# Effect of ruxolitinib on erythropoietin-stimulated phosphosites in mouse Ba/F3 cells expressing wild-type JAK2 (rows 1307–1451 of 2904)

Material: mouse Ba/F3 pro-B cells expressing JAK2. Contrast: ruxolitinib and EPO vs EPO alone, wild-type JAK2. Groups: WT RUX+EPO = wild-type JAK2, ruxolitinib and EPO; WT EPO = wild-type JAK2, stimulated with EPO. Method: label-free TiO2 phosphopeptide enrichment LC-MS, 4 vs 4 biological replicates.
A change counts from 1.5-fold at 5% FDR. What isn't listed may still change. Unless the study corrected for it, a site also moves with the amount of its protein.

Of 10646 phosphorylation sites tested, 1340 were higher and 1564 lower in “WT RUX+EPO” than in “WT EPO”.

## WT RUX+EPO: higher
• Cdca3 T176 [Q99M54]: 2.1x, 4/4 agree, q=0.04
• Mcm2 T25 [P97310]: 2.1x, 4/4 agree, q=0.008
• Rbl2 S942 [Q64700]: 2.1x, 2/2 agree, q=0.02
• Tfeb S108 [Q9R210]: 2.1x, 4/4 agree, q=0.005
• Pafah1b2 S2 [Q61206]: 2.1x, 4/4 agree, q=0.003
• Tlk1 S97 [Q8C0V0]: 2.1x, 4/4 agree, q=0.02
• Ttc7b S681 [E9Q6P5]: 2.1x, 4/4 agree, q=0.02
• Rgs14 S218 [P97492]: 2.1x, 4/4 agree, q=0.01
• Zfp36l2 S438 [P23949]: 2.1x, 4/4 agree, q=0.005
• Ehbp1l1 S370 [Q99MS7]: 2.1x, 3/3 agree, q=0.03
• Taf2 S1093 [Q8C176]: 2.1x, 4/4 agree, q=0.003
• Tbc1d1 S608 [Q60949]: 2.1x, 3/3 agree, q=0.01
• Crtc1 S151 [Q68ED7]: 2.1x, 4/4 agree, q=0.03
• Dgkq S22 and/or S26 [Q6P5E8]: 2.1x, 4/4 agree, q=0.01
• Arid4b S675 [A2CG63]: 2.1x, 4/4 agree, q=0.02
• Iscu S21 [Q9D7P6]: 2.1x, 4/4 agree, q=0.002
• Hide1 S208 [Q75VT8]: 2.1x, 4/4 agree, q=0.006
• Ercc5 S156 and/or S157 [P35689]: 2.1x, 4/4 agree, q=0.02
• Son S256 [Q9QX47]: 2.1x, 4/4 agree, q=0.007
• Brca1 S1422 [P48754]: 2.1x, 4/4 agree, q=0.003
• Runx1 S21 [Q03347]: 2.1x, 4/4 agree, q=0.004
• Trmt6 S11 [Q8CE96]: 2.1x, 3/3 agree, q=0.03
• Cd44 S742 [P15379]: 2.1x, 4/4 agree, q=0.001
• Rbl2 S1055 [Q64700]: 2.1x, 2/2 agree, q=0.03
• Atn1 S649 [O35126]: 2.1x, 4/4 agree, q=0.007
• Mast2 S1302 [Q60592]: 2.1x, 4/4 agree, q=0.01
• Scaf1 T936 [Q5U4C3]: 2.1x, 4/4 agree, q=0.02
• Dennd4a S732 [E9Q8V6]: 2.1x, 4/4 agree, q=0.006
• Asf1a S166 [Q9CQE6]: 2.1x, 4/4 agree, q=0.02
• Ncor1 S1993 [Q60974]: 2.1x, 4/4 agree, q=0.0007
• Atp2b1 S1155 and/or T1165 [G5E829]: 2.1x, 4/4 agree, q=0.003
• Msantd4 S106 [Q91YU3]: 2.1x, 4/4 agree, q=0.003
• Znf609 S1287 [Q8BZ47]: 2.1x, 3/3 agree, q=0.03
• Slc9a1 S790 [Q61165]: 2.1x, 4/4 agree, q=0.0009
• Foxk1 T233 [P42128]: 2.1x, 4/4 agree, q=0.03
• Foxk1 S235 [P42128]: 2.1x, 4/4 agree, q=0.03
• Atn1 S103 [O35126]: 2.1x, 3/3 agree, q=0.01
• Tor1aip1 S154 [Q921T2]: 2.1x, 4/4 agree, q=0.04
• Tor1aip1 S153 [Q921T2]: 2.1x, 4/4 agree, q=0.04
• Etv6 S185 [P97360]: 2.1x, 4/4 agree, q=0.02
• Zc3hav1 S269 [Q3UPF5]: 2.1x, 4/4 agree, q=0.05
• Cblb S529 [Q3TTA7]: 2.1x, 4/4 agree, q=0.002
• Pih1d1 S12 [Q9CQJ2]: 2.1x, 4/4 agree, q=0.02
• Fyb1 S28 [O35601]: 2.1x, 4/4 agree, q=0.008
• Zeb2 S778 [Q9R0G7]: 2.1x, 4/4 agree, q=0.007
• Zeb2 S780 [Q9R0G7]: 2.1x, 4/4 agree, q=0.007
• Prrc2c S2638 [Q3TLH4]: 2.1x, 3/3 agree, q=0.02
• Dock5 S1832 [B2RY04]: 2.1x, 4/4 agree, q=0.002
• Slx4 S1254 [Q6P1D7]: 2.1x, 4/4 agree, q=0.05
• Zc3h13 S265 [E9Q784]: 2.1x, 4/4 agree, q=0.01
• Nedd4l S504 [Q8CFI0]: 2.1x, 4/4 agree, q=0.0008
• Sipa1l1 S211 [Q8C0T5]: 2.1x, 3/3 agree, q=0.004
• Brwd1 S1686 [Q921C3]: 2.1x, 4/4 agree, q=0.0004
• Sphkap S345 [Q6NSW3]: 2.1x, 4/4 agree, q=0.007
• Zc3h13 T263 [E9Q784]: 2.1x, 4/4 agree, q=0.01
• Znf219 S710 [Q6IQX8]: 2.1x, 4/4 agree, q=0.03
• Efr3a S692 [Q8BG67]: 2.1x, 3/3 agree, q=0.006
• Svil S50 [Q8K4L3]: 2.1x, 4/4 agree, q=0.002
• Lrch1 S518 [P62046]: 2.1x, 4/4 agree, q=0.006
• Rad54l2 S1190 [Q99NG0]: 2.1x, 4/4 agree, q=0.007
• Taok3 S324 [Q8BYC6]: 2.1x, 4/4 agree, q=0.004
• Msl1 T404 [Q6PDM1]: 2.1x, 2/2 agree, q=0.01
• Smarcad1 S127 [Q04692]: 2.1x, 4/4 agree, q=0.04
• Psen1 S367 [P49769]: 2.1x, 4/4 agree, q=0.009
• Phf8 S817 [Q80TJ7]: 2.1x, 3/3 agree, q=0.007
• Arid1a S605 [A2BH40]: 2.1x, 4/4 agree, q=0.007
• Tnpo1 S32 [Q8BFY9]: 2.1x, 4/4 agree, q=0.03
• Asxl2 S146 [Q8BZ32]: 2.1x, 2/2 agree, q=0.05
• Cdc23 S578 and/or T582 [Q8BGZ4]: 2.1x, 2/2 agree, q=0.02
• Numa1 S270 [E9Q7G0]: 2.1x, 3/3 agree, q=0.02
• Pias1 S483 [O88907]: 2.1x, 4/4 agree, q=0.02
• Sptan1 S1031 [P16546]: 2.1x, 3/3 agree, q=0.02

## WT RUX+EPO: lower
• Nfatc2 S759 [Q60591]: 2.8x, 4/4 agree, q=0.008
• Arhgap10 S710 and/or S715 [Q6Y5D8]: 2.8x, 3/3 agree, q=0.02
• Map4 S519 [P27546]: 2.8x, 2/2 agree, q=0.03
• Git1 S601 [Q68FF6]: 2.8x, 4/4 agree, q=0.02
• Atg16l1 S287 [Q8C0J2]: 2.8x, 4/4 agree, q=0.009
• Fam83h S1041 [Q148V8]: 2.8x, 4/4 agree, q=0.002
• Rrp12 S1214 [Q6P5B0]: 2.8x, 4/4 agree, q=0.007
• Rps6kb1 S447 [Q8BSK8]: 2.8x, 4/4 agree, q=0.0002
• Mki67 S765 [E9PVX6]: 2.8x, 2/2 agree, q=0.01
• Ripor2 S366 [Q80U16]: 2.8x, 4/4 agree, q=0.0006
• Pias1 T487 [O88907]: 2.8x, 4/4 agree, q=0.008
• Smarcc1 S356 [P97496]: 2.8x, 4/4 agree, q=0.003
• Mki67 S1704 [E9PVX6]: 2.8x, 4/4 agree, q=0.009
• Wiz S1029 [O88286]: 2.7x, 4/4 agree, q=0.006
• Myo9b S1264 [Q9QY06]: 2.7x, 3/3 agree, q=0.009
• Rhbdf2 S113 [Q80WQ6]: 2.7x, 3/3 agree, q=0.002
• Irag1 S386 [Q9WUX5]: 2.7x, 2/2 agree, q=0.02
• Top2a S1370 [Q01320]: 2.7x, 4/4 agree, q=0.001
• Ddx21 S538 [Q9JIK5]: 2.7x, 2/2 agree, q=0.03
• Wdr33 S1273 [Q8K4P0]: 2.7x, 4/4 agree, q=0.02
• Sap130 S416 [Q8BIH0]: 2.7x, 4/4 agree, q=0.02
• Scrib S1518 [Q80U72]: 2.7x, 4/4 agree, q=0.0005
• Dennd4c S1274 [A6H8H2]: 2.7x, 4/4 agree, q=0.0006
• Prim2 T470 [P33610]: 2.7x, 3/3 agree, q=0.004
• Gigyf1 S24 [Q99MR1]: 2.7x, 4/4 agree, q=0.02
• Cmtr1 S30 [Q9DBC3]: 2.7x, 4/4 agree, q=0.0002
• Smarcad1 S79 [Q04692]: 2.7x, 4/4 agree, q=0.007
• Atxn2l T505 [Q7TQH0]: 2.7x, 4/4 agree, q=0.003
• Dnmbp S480 [Q6TXD4]: 2.7x, 4/4 agree, q=0.001
• Rbm15 S674 [Q0VBL3]: 2.7x, 4/4 agree, q=0.0007
• Mki67 S498 [E9PVX6]: 2.7x, 4/4 agree, q=0.0004
• Exosc10 S593 [P56960]: 2.7x, 2/2 agree, q=0.02
• Nup188 S1727 [Q6ZQH8]: 2.7x, 4/4 agree, q=0.05
• Ppp1r13l S102 [Q5I1X5]: 2.7x, 4/4 agree, q=0.004
• Matr3 S188 [Q8K310]: 2.7x, 4/4 agree, q=0.001
• Ldlrap1 S198 [Q8C142]: 2.7x, 4/4 agree, q=0.001
• Rps6ka4 S682 and/or T687 [Q9Z2B9]: 2.7x, 4/4 agree, q=0.04
• Usp9x S590 [P70398]: 2.7x, 4/4 agree, q=0.002
• Wdr20 S432 [Q9D5R2]: 2.7x, 2/2 agree, q=0.004
• Oxsr1 S359 [Q6P9R2]: 2.7x, 2/2 agree, q=0.005
• Mark3 S419 [Q03141]: 2.7x, 2/2 agree, q=0.02
• Spen S1077 [Q62504]: 2.7x, 4/4 agree, q=0.0006
• Dock2 S587 [Q8C3J5]: 2.7x, 3/3 agree, q=0.002
• Usp35 S929 [M0QWN7]: 2.7x, 3/3 agree, q=0.01
• Eif5b S183 [Q05D44]: 2.7x, 4/4 agree, q=0.008
• Zcchc17 S114 [Q9ESX4]: 2.6x, 4/4 agree, q=0.001
• Araf S583 [P04627]: 2.6x, 2/2 agree, q=0.004
• Stk10 S513 [O55098]: 2.6x, 3/3 agree, q=0.02
• Hmgn2 S25 [P09602]: 2.6x, 4/4 agree, q=0.02
• Taf6 S532 [Q62311]: 2.6x, 4/4 agree, q=0.0007
• Dnmt1 S138 [P13864]: 2.6x, 2/2 agree, q=0.04
• Kidins220 S1578 [E9Q9B7]: 2.6x, 3/3 agree, q=0.02
• Toe1 S352 [Q9D2E2]: 2.6x, 3/3 agree, q=0.01
• Rhbdf2 S58 [Q80WQ6]: 2.6x, 2/2 agree, q=0.004
• Myo9b S1101 [Q9QY06]: 2.6x, 4/4 agree, q=0.007
• Ranbp3 S148 [Q9CT10]: 2.6x, 4/4 agree, q=0.0006
• Nup98 T670 [Q6PFD9]: 2.6x, 4/4 agree, q=0.004
• Arid4a S147 and/or T151 [F8VPQ2]: 2.6x, 4/4 agree, q=0.001
• Chtf18 S156 [Q8BIW9]: 2.6x, 4/4 agree, q=0.0008
• Supt5h S798 [O55201]: 2.6x, 3/3 agree, q=0.04
• Mki67 S2934 [E9PVX6]: 2.6x, 4/4 agree, q=0.008
• Zyx S336 [Q62523]: 2.6x, 4/4 agree, q=0.001
• Wipi2 S395 [Q80W47]: 2.6x, 2/2 agree, q=0.03
• Fchsd2 S644 [Q3USJ8]: 2.6x, 4/4 agree, q=0.003
• Renbp S418 [P82343]: 2.6x, 3/3 agree, q=0.03
• Rnf113a1 S46 [Q8R3P8]: 2.6x, 2/2 agree, q=0.01
• Atg2b S255 [Q80XK6]: 2.6x, 4/4 agree, q=0.02
• Hnrnpl S98 [Q8R081]: 2.6x, 4/4 agree, q=0.005
• Mrtfa S351 [Q8K4J6]: 2.6x, 2/2 agree, q=0.02
• H1-1 T13 and/or T15 [P43275]: 2.6x, 4/4 agree, q=0.005
• Svil S227 [Q8K4L3]: 2.6x, 4/4 agree, q=0.0002
• Phrf1 S622 [A6H619]: 2.6x, 2/2 agree, q=0.05
• Ap1m1 T152 and/or T154 [P35585]: 2.6x, 4/4 agree, q=0.005